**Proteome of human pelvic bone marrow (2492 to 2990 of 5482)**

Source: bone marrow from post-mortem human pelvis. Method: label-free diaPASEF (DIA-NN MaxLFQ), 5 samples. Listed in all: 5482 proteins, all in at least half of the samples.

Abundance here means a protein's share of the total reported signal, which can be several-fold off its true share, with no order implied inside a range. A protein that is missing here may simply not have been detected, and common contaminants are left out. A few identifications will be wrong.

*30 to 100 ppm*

| symbol | protein name |
| --- | --- |
| ABCB8 | Mitochondrial potassium channel ATP-binding subunit |
| ABCE1 | ATP-binding cassette sub-family E member 1 |
| ABHD11 | sn-1-specific diacylglycerol lipase ABHD11 |
| ABHD16A | Phosphatidylserine lipase ABHD16A |
| ACAD8 | Isobutyryl-CoA dehydrogenase, mitochondrial |
| ACADSB | Short/branched chain specific acyl-CoA dehydrogenase, mitochondrial |
| ACOT13 | Acyl-coenzyme A thioesterase 13 |
| ACSL4 | Long-chain-fatty-acid--CoA ligase 4 |
| ACTL6A | Actin-like protein 6A |
| ACTR8 | Actin-related protein 8 |
| ADAMTSL4 | ADAMTS-like protein 4 |
| AGA | N(4)-(beta-N-acetylglucosaminyl)-L-asparaginase |
| AGT | Angiotensinogen |
| AHSA1 | Activator of 90 kDa heat shock protein ATPase homolog 1 |
| AKT1 | RAC-alpha serine/threonine-protein kinase |
| ALAS2 | 5-aminolevulinate synthase, erythroid-specific, mitochondrial |
| ALOX5 | Polyunsaturated fatty acid 5-lipoxygenase |
| ANAPC2 | Anaphase-promoting complex subunit 2 |
| ANKRD27 | Ankyrin repeat domain-containing protein 27 |
| AP3B1 | AP-3 complex subunit beta-1 |
| APOBEC3G | DNA dC->dU-editing enzyme APOBEC-3G |
| APOH | Beta-2-glycoprotein 1 |
| APTX | Aprataxin |
| AQR | RNA helicase aquarius |
| ARAF | Serine/threonine-protein kinase A-Raf |
| ARFGEF1 | Brefeldin A-inhibited guanine nucleotide-exchange protein 1 |
| ARHGAP17 | Rho GTPase-activating protein 17 |
| ARHGEF18 | Rho guanine nucleotide exchange factor 18 |
| ARMC1 | Armadillo repeat-containing protein 1 |
| ASCC1 | Activating signal cointegrator 1 complex subunit 1 |
| ASMTL | Probable bifunctional dTTP/UTP pyrophosphatase/methyltransferase protein |
| ASNS | Asparagine synthetase [glutamine-hydrolyzing] |
| ATAD2 | ATPase family AAA domain-containing protein 2 |
| ATAD3C/ATAD3A | ATPase family AAA domain-containing protein 3C |
| ATF1 | Cyclic AMP-dependent transcription factor ATF-1 |
| ATG5 | Autophagy protein 5 |
| ATP2B1/ATP2B4/ATP2B2/… | Plasma membrane calcium-transporting ATPase 1 |
| ATP5ME | ATP synthase F(0) complex subunit e, mitochondrial |
| ATP6V1G1 | V-type proton ATPase subunit G 1 |
| ATP8A1 | Phospholipid-transporting ATPase IA |
| ATXN2L | Ataxin-2-like protein |
| AXL | Tyrosine-protein kinase receptor UFO |
| B4GALT5 | Beta-1,4-galactosyltransferase 5 |
| BCKDHA | 2-oxoisovalerate dehydrogenase subunit alpha, mitochondrial |
| BGN | Biglycan |
| BLOC1S3 | Biogenesis of lysosome-related organelles complex 1 subunit 3 |
| BORCS8 | BLOC-1-related complex subunit 8 |
| BRD2 | Bromodomain-containing protein 2 |
| BRK1 | Protein BRICK1 |
| BTD | Biotinidase |
| BZW1 | eIF5-mimic protein 2 |
| C1QBP | Complement component 1 Q subcomponent-binding protein, mitochondrial |
| C1R | Complement C1r subcomponent |
| C1S | Complement C1s subcomponent |
| C2CD2L | Phospholipid transfer protein C2CD2L |
| C4BPA | C4b-binding protein alpha chain |
| C8A | Complement component C8 alpha chain |
| C8B | Complement component C8 beta chain |
| C8orf58 | Uncharacterized protein C8orf58 |
| C9 | Complement component C9 |
| CAMK2D | Calcium/calmodulin-dependent protein kinase type II subunit delta |
| CAPN2 | Calpain-2 catalytic subunit |
| CARS1 | Cysteine--tRNA ligase, cytoplasmic |
| CAVIN3 | Caveolae-associated protein 3 |
| CBR4 | 3-oxoacyl-[acyl-carrier-protein] reductase |
| CBX3 | Chromobox protein homolog 3 |
| CCDC168 | Leucine-rich repeat transmembrane protein CCDC168 |
| CCDC183 | Coiled-coil domain-containing protein 183 |
| CCDC6 | Coiled-coil domain-containing protein 6 |
| CCDC77 | Coiled-coil domain-containing protein 77 |
| CCDC90B | Coiled-coil domain-containing protein 90B, mitochondrial |
| CCNK | Cyclin-K |
| CD5L | CD5 antigen-like |
| CD93 | Complement component C1q receptor |
| CDC40 | Pre-mRNA-processing factor 17 |
| CEBPE | CCAAT/enhancer-binding protein epsilon |
| CEMIP2 | Cell surface hyaluronidase CEMIP2 |
| CENPB | Major centromere autoantigen B |
| CEP192 | Centrosomal protein of 192 kDa |
| CHCHD3 | MICOS complex subunit MIC19 |
| CHL1 | Neural cell adhesion molecule L1-like protein |
| CHMP4B | Charged multivesicular body protein 4b |
| CHP1 | Calcineurin B homologous protein 1 |
| CLP1 | Polyribonucleotide 5'-hydroxyl-kinase Clp1 |
| CMAS | N-acylneuraminate cytidylyltransferase |
| CMPK2 | UMP-CMP kinase 2, mitochondrial |
| CMTR1 | Cap-specific mRNA (nucleoside-2'-O-)-methyltransferase 1 |
| COG6 | Conserved oligomeric Golgi complex subunit 6 |
| COL4A2 | Collagen alpha-2(IV) chain |
| COMMD10 | COMM domain-containing protein 10 |
| COMMD3 | COMM domain-containing protein 3 |
| COMMD9 | COMM domain-containing protein 9 |
| COQ8A | Atypical kinase COQ8A, mitochondrial |
| CPQ | Carboxypeptidase Q |
| CPSF7 | Cleavage and polyadenylation specificity factor subunit 7 |
| CPT1A | Carnitine O-palmitoyltransferase 1, liver isoform |
| CPT2 | Carnitine O-palmitoyltransferase 2, mitochondrial |
| CRACR2A | EF-hand calcium-binding domain-containing protein 4B |
| CRAT | Carnitine O-acetyltransferase |
| CRK | Adapter molecule crk |
| CTPS1 | CTP synthase 1 |
| CTTN | Src substrate cortactin |
| CUL1 | Cullin-1 |
| CUL4B | Cullin-4B |
| CWC15 | Spliceosome-associated protein CWC15 homolog |
| CWC25 | Pre-mRNA-splicing factor CWC25 homolog |
| CYB5R4 | Cytochrome b5 reductase 4 |
| CYFIP2 | Cytoplasmic FMR1-interacting protein 2 |
| CYGB | Cytoglobin |
| DAP3 | Small ribosomal subunit protein mS29 |
| DBI | Acyl-CoA-binding protein |
| DBNL | Drebrin-like protein |
| DCAF7 | DDB1- and CUL4-associated factor 7 |
| DCAKD | Dephospho-CoA kinase domain-containing protein |
| DDAH2 | Putative hydrolase DDAH2 |
| DDX19A | ATP-dependent RNA helicase DDX19A |
| DDX42 | ATP-dependent RNA helicase DDX42 |
| DEF6 | Differentially expressed in FDCP 6 homolog |
| DENND3 | DENN domain-containing protein 3 |
| DERA | Deoxyribose-phosphate aldolase |
| DGKZ | Diacylglycerol kinase zeta |
| DHODH | Dihydroorotate dehydrogenase (quinone), mitochondrial |
| DHRS4 | Dehydrogenase/reductase SDR family member 4 |
| DHTKD1 | 2-oxoadipate dehydrogenase complex component E1 |
| DHX16 | Pre-mRNA-splicing factor ATP-dependent RNA helicase DHX16 |
| DIAPH2 | Protein diaphanous homolog 2 |
| DNAJB6 | DnaJ homolog subfamily B member 6 |
| DNAJC10 | DnaJ homolog subfamily C member 10 |
| DNAJC11 | DnaJ homolog subfamily C member 11 |
| DNAJC3 | DnaJ homolog subfamily C member 3 |
| DOCK10 | Dedicator of cytokinesis protein 10 |
| DPP8 | Dipeptidyl peptidase 8 |
| DPP9 | Dipeptidyl peptidase 9 |
| DSN1 | Kinetochore-associated protein DSN1 homolog |
| DTNBP1 | Dysbindin |
| DUS3L | tRNA-dihydrouridine(47) synthase [NAD(P)(+)]-like |
| DYNC1LI1 | Cytoplasmic dynein 1 light intermediate chain 1 |
| ECI2 | Enoyl-CoA delta isomerase 2 |
| ECM2 | Extracellular matrix protein 2 |
| ECPAS | Proteasome adapter and scaffold protein ECM29 |
| EEPD1 | Endonuclease/exonuclease/phosphatase family domain-containing protein 1 |
| EHD4 | EH domain-containing protein 4 |
| EIF2B2 | Translation initiation factor eIF2B subunit beta |
| EIF2B3 | Translation initiation factor eIF2B subunit gamma |
| EIF2B4 | Translation initiation factor eIF2B subunit delta |
| EIF2S2 | Eukaryotic translation initiation factor 2 subunit 2 |
| ELOB | Elongin-B |
| EML3 | Echinoderm microtubule-associated protein-like 3 |
| ENDOD1 | Endonuclease domain-containing 1 protein |
| EPB41L2 | Band 4.1-like protein 2 |
| EPS15 | Epidermal growth factor receptor substrate 15 |
| ERCC2 | General transcription and DNA repair factor IIH helicase subunit XPD |
| ERLEC1 | Endoplasmic reticulum lectin 1 |
| ERLIN2 | Erlin-2 |
| ERMP1 | Endoplasmic reticulum metallopeptidase 1 |
| EWSR1 | RNA-binding protein EWS |
| EXOSC7 | Exosome complex component RRP42 |
| F12 | Coagulation factor XII |
| FADD | FAS-associated death domain protein |
| FAM114A2 | Protein FAM114A2 |
| FAM98A | Protein FAM98A |
| FBP1 | Fructose-1,6-bisphosphatase 1 |
| FERMT2 | Fermitin family homolog 2 |
| FHIP2A | FHF complex subunit HOOK interacting protein 2A |
| FHIT | Bis(5'-adenosyl)-triphosphatase |
| FHL1 | Four and a half LIM domains protein 1 |
| FKBP1A | Peptidyl-prolyl cis-trans isomerase FKBP1A |
| FKBP5 | Peptidyl-prolyl cis-trans isomerase FKBP5 |
| FNBP1 | Formin-binding protein 1 |
| FRMD8 | FERM domain-containing protein 8 |
| FRYL | Protein furry homolog-like |
| GALE | UDP-glucose 4-epimerase |
| GBF1 | Golgi-specific brefeldin A-resistance guanine nucleotide exchange factor 1 |
| GBP1 | Guanylate-binding protein 1 |
| GCC2 | GRIP and coiled-coil domain-containing protein 2 |
| GFI1B/GFI1 | Zinc finger protein Gfi-1b |
| GHITM | Growth hormone-inducible transmembrane protein |
| GLA | Alpha-galactosidase A |
| GMIP | GEM-interacting protein |
| GNB1 | Guanine nucleotide-binding protein G(I)/G(S)/G(T) subunit beta-1 |
| GNPAT | Dihydroxyacetone phosphate acyltransferase |
| GNS | N-acetylglucosamine-6-sulfatase |
| GOLGA3 | Golgin subfamily A member 3 |
| GOLGB1 | Golgin subfamily B member 1 |
| GOLPH3 | Golgi phosphoprotein 3 |
| GRIPAP1 | GRIP1-associated protein 1 |
| GSDMD | Gasdermin-D |
| GTF3C1 | General transcription factor 3C polypeptide 1 |
| GTF3C2 | General transcription factor 3C polypeptide 2 |
| GTPBP4 | GTP-binding protein 4 |
| GYS2 | Glycogen [starch] synthase, liver |
| GZMA | Granzyme A |
| HABP2 | Factor VII-activating protease |
| HAT1 | Histone acetyltransferase type B catalytic subunit |
| HDGF | Hepatoma-derived growth factor |
| HDHD2 | Haloacid dehalogenase-like hydrolase domain-containing protein 2 |
| HECTD4 | Probable E3 ubiquitin-protein ligase HECTD4 |
| HLA-DPB1 | HLA class II histocompatibility antigen, DP beta 1 chain |
| HLA-H | Putative HLA class I histocompatibility antigen, alpha chain H |
| HM13 | Signal peptide peptidase |
| HMG20A | High mobility group protein 20A |
| HNRNPDL | Heterogeneous nuclear ribonucleoprotein D-like |
| HPR | Haptoglobin-related protein |
| HSDL2 | Hydroxysteroid dehydrogenase-like protein 2 |
| HSPBP1 | Hsp70-binding protein 1 |
| ICAM3 | Intercellular adhesion molecule 3 |
| IKBKB | Inhibitor of nuclear factor kappa-B kinase subunit beta |
| ILVBL | 2-hydroxyacyl-CoA lyase 2 |
| INTS11 | Integrator complex subunit 11 |
| INTS7 | Integrator complex subunit 7 |
| IQGAP3 | Ras GTPase-activating-like protein IQGAP3 |
| IRAK1 | Interleukin-1 receptor-associated kinase 1 |
| IRF2 | Interferon regulatory factor 2 |
| ISYNA1 | Inositol-3-phosphate synthase 1 |
| ITGA6 | Integrin alpha-6 |
| ITGAD | Integrin alpha-D |
| ITSN2 | Intersectin-2 |
| KANK4 | KN motif and ankyrin repeat domain-containing protein 4 |
| KHDRBS1 | KH domain-containing, RNA-binding, signal transduction-associated protein 1 |
| KIF20A | Kinesin-like protein KIF20A |
| KIF2A | Kinesin-like protein KIF2A |
| KIF2C | Kinesin-like protein KIF2C |
| KLF13 | Krueppel-like factor 13 |
| KTN1 | Kinectin |
| LACTB | Serine beta-lactamase-like protein LACTB, mitochondrial |
| LAMB1 | Laminin subunit beta-1 |
| LARS2 | Leucine--tRNA ligase, mitochondrial |
| LCLAT1 | Lysocardiolipin acyltransferase 1 |
| LCP2 | Lymphocyte cytosolic protein 2 |
| LDAH | Lipid droplet-associated hydrolase |
| LDB3 | LIM domain-binding protein 3 |
| LEO1 | RNA polymerase-associated protein LEO1 |
| LETM1 | Mitochondrial proton/calcium exchanger protein |
| LNPK | Endoplasmic reticulum junction formation protein lunapark |
| LPCAT1 | Lysophosphatidylcholine acyltransferase 1 |
| LRCH4 | Leucine-rich repeat and calponin homology domain-containing protein 4 |
| LRRC40 | Leucine-rich repeat-containing protein 40 |
| LRRFIP2 | Leucine-rich repeat flightless-interacting protein 2 |
| LRRK1 | Leucine-rich repeat serine/threonine-protein kinase 1 |
| LSM14A | Protein LSM14 homolog A |
| LSM4 | U6 snRNA-associated Sm-like protein LSm4 |
| LTC4S | Leukotriene C4 synthase |
| LXN | Latexin |
| LYPLAL1 | Lysophospholipase-like protein 1 |
| LYRM7 | Complex III assembly factor LYRM7 |
| MAD1L1 | Mitotic spindle assembly checkpoint protein MAD1 |
| MAN1B1 | Endoplasmic reticulum mannosyl-oligosaccharide 1,2-alpha-mannosidase |
| MAOB | Amine oxidase [flavin-containing] B |
| MAP2K1 | Dual specificity mitogen-activated protein kinase kinase 1 |
| MAPRE2 | Microtubule-associated protein RP/EB family member 2 |
| MARF1 | Meiosis regulator and mRNA stability factor 1 |
| MARK3 | MAP/microtubule affinity-regulating kinase 3 |
| MCAM | Cell surface glycoprotein MUC18 |
| MCEE | Methylmalonyl-CoA epimerase, mitochondrial |
| MCTS1 | Malignant T-cell-amplified sequence 1 |
| MDP1 | Magnesium-dependent phosphatase 1 |
| ME3 | NADP-dependent malic enzyme, mitochondrial |
| METTL13 | eEF1A lysine and N-terminal methyltransferase |
| METTL5 | rRNA N(6)-adenosine-methyltransferase METTL5 |
| MFGE8 | Lactadherin |
| MGAT1 | Alpha-1,3-mannosyl-glycoprotein 2-beta-N-acetylglucosaminyltransferase |
| MGMT | Methylated-DNA--protein-cysteine methyltransferase |
| MLYCD | Malonyl-CoA decarboxylase, mitochondrial |
| MMAB | Corrinoid adenosyltransferase MMAB |
| MON1B | Vacuolar fusion protein MON1 homolog B |
| MPHOSPH10 | U3 small nucleolar ribonucleoprotein protein MPP10 |
| MRC1 | Macrophage mannose receptor 1 |
| MRPL19 | Large ribosomal subunit protein bL19m |
| MRPL28 | Large ribosomal subunit protein bL28m |
| MRPL45 | Large ribosomal subunit protein mL45 |
| MRPS27 | Small ribosomal subunit protein mS27 |
| MRPS30 | Large ribosomal subunit protein mL65 |
| MRPS7 | Small ribosomal subunit protein uS7m |
| MTARC1 | Mitochondrial amidoxime-reducing component 1 |
| MTIF2 | Translation initiation factor IF-2, mitochondrial |
| MTMR12 | Myotubularin-related protein 12 |
| MTMR9 | Myotubularin-related protein 9 |
| MTOR | Serine/threonine-protein kinase mTOR |
| MTPN | Myotrophin |
| MYCBP2 | E3 ubiquitin-protein ligase MYCBP2 |
| MYD88 | Myeloid differentiation primary response protein MyD88 |
| MYG1 | MYG1 exonuclease |
| MYL1 | Myosin light chain 1/3, skeletal muscle isoform |
| MYOF | Myoferlin |
| NAPG | Gamma-soluble NSF attachment protein |
| NARS2 | Asparaginyl-tRNA synthetase |
| NCAPG2 | Condensin-2 complex subunit G2 |
| NCEH1 | Neutral cholesterol ester hydrolase 1 |
| NDUFA8 | NADH dehydrogenase [ubiquinone] 1 alpha subcomplex subunit 8 |
| NDUFB10 | NADH dehydrogenase [ubiquinone] 1 beta subcomplex subunit 10 |
| NDUFB6 | NADH dehydrogenase [ubiquinone] 1 beta subcomplex subunit 6 |
| NFE2 | Transcription factor NF-E2 45 kDa subunit |
| NFYC | Nuclear transcription factor Y subunit gamma |
| NIPSNAP3A | Protein NipSnap homolog 3A |
| NIT2 | Omega-amidase NIT2 |
| NME4 | Nucleoside diphosphate kinase, mitochondrial |
| NMI | N-myc-interactor |
| NOB1 | RNA-binding protein NOB1 |
| NOC4L | Nucleolar complex protein 4 homolog |
| NPLOC4 | Nuclear protein localization protein 4 homolog |
| NPTN | Neuroplastin |
| NRP2 | Neuropilin-2 |
| NSMCE4A | Non-structural maintenance of chromosomes element 4 homolog A |
| NT5E | 5'-nucleotidase |
| NUB1 | NEDD8 ultimate buster 1 |
| NUBP2 | Cytosolic Fe-S cluster assembly factor NUBP2 |
| NUP54 | Nucleoporin p54 |
| NUP62 | Nuclear pore glycoprotein p62 |
| OGA | Protein O-GlcNAcase |
| OTC | Ornithine transcarbamylase, mitochondrial |
| PALS2 | Protein PALS2 |
| PARP9 | Protein mono-ADP-ribosyltransferase PARP9 |
| PARVG | Gamma-parvin |
| PAXX | Protein PAXX |
| PBXIP1 | Pre-B-cell leukemia transcription factor-interacting protein 1 |
| PCM1 | Pericentriolar material 1 protein |
| PCOLCE | Procollagen C-endopeptidase enhancer 1 |
| PDCD11 | Protein RRP5 homolog |
| PDCD5 | Programmed cell death protein 5 |
| PDK3 | [Pyruvate dehydrogenase (acetyl-transferring)] kinase isozyme 3, mitochondrial |
| PDSS2 | All trans-polyprenyl-diphosphate synthase PDSS2 |
| PEA15 | Astrocytic phosphoprotein PEA-15 |
| PGLS | 6-phosphogluconolactonase |
| PGM3 | Phosphoacetylglucosamine mutase |
| PHKG2 | Phosphorylase b kinase gamma catalytic chain, liver/testis isoform |
| PIGK | GPI-anchor transamidase |
| PIK3AP1 | Phosphoinositide 3-kinase adapter protein 1 |
| PIK3R1 | Phosphatidylinositol 3-kinase regulatory subunit alpha |
| PIK3R4 | Phosphoinositide 3-kinase regulatory subunit 4 |
| PIN1 | Peptidyl-prolyl cis-trans isomerase NIMA-interacting 1 |
| PIR | Pirin |
| PKHD1 | Fibrocystin |
| PLBD2 | Putative phospholipase B-like 2 |
| PLCB3 | 1-phosphatidylinositol 4,5-bisphosphate phosphodiesterase beta-3 |
| PLD1 | Phospholipase D1 |
| PLIN3 | Perilipin-3 |
| POLE | DNA polymerase epsilon catalytic subunit A |
| POLR2E | DNA-directed RNA polymerases I, II, and III subunit RPABC1 |
| PON3 | Serum paraoxonase/lactonase 3 |
| PPID | Peptidyl-prolyl cis-trans isomerase D |
| PPIH | Peptidyl-prolyl cis-trans isomerase H |
| PPM1A | Protein phosphatase 1A |
| PPP1R12C | Protein phosphatase 1 regulatory subunit 12C |
| PPP1R14B | Protein phosphatase 1 regulatory subunit 14B |
| PPP1R21 | Protein phosphatase 1 regulatory subunit 21 |
| PPP2R5D | Serine/threonine-protein phosphatase 2A 56 kDa regulatory subunit delta isoform |
| PPP4R1 | Serine/threonine-protein phosphatase 4 regulatory subunit 1 |
| PPWD1 | Peptidylprolyl isomerase domain and WD repeat-containing protein 1 |
| PRAM1 | PML-RARA-regulated adapter molecule 1 |
| PRCC | Proline-rich protein PRCC |
| PRELP | Prolargin |
| PREX1 | Phosphatidylinositol 3,4,5-trisphosphate-dependent Rac exchanger 1 protein |
| PRIM1 | DNA primase small subunit |
| PRKAB1 | 5'-AMP-activated protein kinase subunit beta-1 |
| PRKAG1 | 5'-AMP-activated protein kinase subunit gamma-1 |
| PRP4K | Serine/threonine-protein kinase PRP4 homolog |
| PSAT1 | Phosphoserine aminotransferase |
| PSPH | Phosphoserine phosphatase |
| PTPN9 | Tyrosine-protein phosphatase non-receptor type 9 |
| QPCT | Glutaminyl-peptide cyclotransferase |
| RAB11FIP1 | Rab11 family-interacting protein 1 |
| RAB31 | Ras-related protein Rab-31 |
| RAB5B | Ras-related protein Rab-5B |
| RAB5C | Ras-related protein Rab-5C |
| RAB9A | Ras-related protein Rab-9A |
| RACGAP1 | Rac GTPase-activating protein 1 |
| RAD23B | UV excision repair protein RAD23 homolog B |
| RAP1GDS1 | Rap1 GTPase-GDP dissociation stimulator 1 |
| RASAL3 | RAS protein activator like-3 |
| RASGRP2 | RAS guanyl-releasing protein 2 |
| RASSF5 | Ras association domain-containing protein 5 |
| RBBP5 | Retinoblastoma-binding protein 5 |
| RBM28 | RNA-binding protein 28 |
| RBM38 | RNA-binding protein 38 |
| RCN1 | Reticulocalbin-1 |
| RECQL | ATP-dependent DNA helicase Q1 |
| RFC3 | Replication factor C subunit 3 |
| RHOT2 | Mitochondrial Rho GTPase 2 |
| RICTOR | Rapamycin-insensitive companion of mTOR |
| RIF1 | Telomere-associated protein RIF1 |
| RING1 | E3 ubiquitin-protein ligase RING1 |
| RNASEH2A | Ribonuclease H2 subunit A |
| RNASEH2B | Ribonuclease H2 subunit B |
| ROCK2 | Rho-associated protein kinase 2 |
| RPL7L1 | Ribosomal protein uL30-like |
| RTCA | RNA 3'-terminal phosphate cyclase |
| RUFY1 | RUN and FYVE domain-containing protein 1 |
| SAA4 | Serum amyloid A-4 protein |
| SAFB | Scaffold attachment factor B1 |
| SAR1A | Small COPII coat GTPase SAR1A |
| SBDS | Ribosome maturation protein SBDS |
| SCARB2 | Lysosome membrane protein 2 |
| SCFD1 | Sec1 family domain-containing protein 1 |
| SCO1 | Protein SCO1 homolog, mitochondrial |
| SCRIB | Protein scribble homolog |
| SCYL1 | N-terminal kinase-like protein |
| SDCBP | Syntenin-1 |
| SEC61B | Protein transport protein Sec61 subunit beta |
| SEC63 | Translocation protein SEC63 homolog |
| SH2D3C | SH2 domain-containing protein 3C |
| SH3GL1 | Endophilin-A2 |
| SH3KBP1 | SH3 domain-containing kinase-binding protein 1 |
| SHMT1 | Serine hydroxymethyltransferase, cytosolic |
| SIN3A | Paired amphipathic helix protein Sin3a |
| SIPA1 | Signal-induced proliferation-associated protein 1 |
| SIRT2 | NAD-dependent protein deacetylase sirtuin-2 |
| SKIC3 | Superkiller complex protein 3 |
| SLC25A10 | Mitochondrial dicarboxylate carrier |
| SLC25A37 | Mitoferrin-1 |
| SLC25A6 | ADP/ATP translocase 3 |
| SLC27A3 | Long-chain fatty acid transport protein 3 |
| SLC44A1 | Choline transporter-like protein 1 |
| SLC44A2 | Choline transporter-like protein 2 |
| SLC7A1 | High affinity cationic amino acid transporter 1 |
| SLFN11 | Schlafen family member 11 |
| SLFN5 | Schlafen family member 5 |
| SLK | STE20-like serine/threonine-protein kinase |
| SMPD4 | Sphingomyelin phosphodiesterase 4 |
| SMS | Spermine synthase |
| SNRPB2 | U2 small nuclear ribonucleoprotein B'' |
| SON | Protein SON |
| SP3 | Transcription factor Sp3 |
| SPART | Spartin |
| SPECC1L | Cytospin-A |
| SPP2 | Secreted phosphoprotein 24 |
| SRCAP | Helicase SRCAP |
| SRGN | Serglycin |
| SRP72 | Signal recognition particle subunit SRP72 |
| STAB1 | Stabilin-1 |
| STAB2 | Stabilin-2 |
| STARD3 | StAR-related lipid transfer protein 3 |
| STAT2 | Signal transducer and activator of transcription 2 |
| STING1 | Stimulator of interferon genes protein |
| STX4 | Syntaxin-4 |
| STX7 | Syntaxin-7 |
| STX8 | Syntaxin-8 |
| STXBP1 | Syntaxin-binding protein 1 |
| SUOX | Sulfite oxidase, mitochondrial |
| SUZ12 | Polycomb protein SUZ12 |
| SWAP70 | Switch-associated protein 70 |
| SYPL1 | Synaptophysin-like protein 1 |
| TAP2 | Antigen peptide transporter 2 |
| TBC1D2B | TBC1 domain family member 2B |
| TBC1D5 | TBC1 domain family member 5 |
| TBCC | Tubulin-specific chaperone C |
| TBCD | Tubulin-specific chaperone D |
| TBCE | Tubulin-specific chaperone E |
| TBCEL | Tubulin-specific chaperone cofactor E-like protein |
| TBXAS1 | Thromboxane-A synthase |
| TCN1 | Transcobalamin-1 |
| TEX30 | Testis-expressed protein 30 |
| TGFB1 | Transforming growth factor beta-1 proprotein |
| THOC1 | THO complex subunit 1 |
| THOC2 | THO complex subunit 2 |
| TM9SF4 | Transmembrane 9 superfamily member 4 |
| TMBIM6 | Bax inhibitor 1 |
| TMOD3 | Tropomodulin-3 |
| TMT1A | Thiol S-methyltransferase TMT1A |
| TNPO3 | Transportin-3 |
| TOMM34 | Mitochondrial import receptor subunit TOM34 |
| TOMM40 | Mitochondrial import receptor subunit TOM40 homolog |
| TOMM70 | Mitochondrial import receptor subunit TOM70 |
| TOR1B | Torsin-1B |
| TOR4A | Torsin-4A |
| TP53I3 | Quinone oxidoreductase PIG3 |
| TRAK2 | Trafficking kinesin-binding protein 2 |
| TRAPPC6B | Trafficking protein particle complex subunit 6B |
| TRIM22 | E3 ubiquitin-protein ligase TRIM22 |
| TRMT2A | tRNA (uracil-5-)-methyltransferase homolog A |
| TXNRD2 | Thioredoxin reductase 2, mitochondrial |
| UBE2Q1 | Ubiquitin-conjugating enzyme E2 Q1 |
| UBE3C | Ubiquitin-protein ligase E3C |
| UGDH | UDP-glucose 6-dehydrogenase |
| UGGT2/UGGT1 | UDP-glucose:glycoprotein glucosyltransferase 2 |
| UHRF2 | E3 ubiquitin-protein ligase UHRF2 |
| UPP1 | Uridine phosphorylase 1 |
| USP47 | Ubiquitin carboxyl-terminal hydrolase 47 |
| USP9Y/USP9X | Ubiquitin carboxyl-terminal hydrolase 9Y |
| UTP4 | U3 small nucleolar RNA-associated protein 4 homolog |
| VAPB | Vesicle-associated membrane protein-associated protein B/C |
| VIRMA | Protein virilizer homolog |
| VPS39 | Vam6/Vps39-like protein |
| VRK3 | Serine/threonine-protein kinase VRK3 |
| VTI1B | Vesicle transport through interaction with t-SNAREs homolog 1B |
| VWA5A | von Willebrand factor A domain-containing protein 5A |
| WASHC5 | WASH complex subunit 5 |
| WDR13 | WD repeat-containing protein 13 |
| WDR43 | WD repeat-containing protein 43 |
| WDR46 | WD repeat-containing protein 46 |
| WDR81 | WD repeat-containing protein 81 |
| WIPI1 | WD repeat domain phosphoinositide-interacting protein 1 |
| XPOT | Exportin-T |
| YTHDC2 | 3'-5' RNA helicase YTHDC2 |
| ZCCHC3 | Zinc finger CCHC domain-containing protein 3 |
| ZMIZ1 | Zinc finger MIZ domain-containing protein 1 |
| ZMYND8 | MYND-type zinc finger-containing chromatin reader ZMYND8 |
| ZNF207 | BUB3-interacting and GLEBS motif-containing protein ZNF207 |
| ZNF638 | Zinc finger protein 638 |
| ZZEF1 | Zinc finger ZZ-type and EF-hand domain-containing protein 1 |